TG 16:0_18:0_23:0

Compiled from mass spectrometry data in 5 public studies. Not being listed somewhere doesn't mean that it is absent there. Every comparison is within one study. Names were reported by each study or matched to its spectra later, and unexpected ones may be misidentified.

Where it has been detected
skeletal muscle (Danio rerio)  1 study
white adipose tissue (Homo sapiens)  1 study
adrenal gland (Mus musculus)  1 study
blood plasma (Mus musculus)  1 study
blood plasma (Rattus norvegicus)  1 study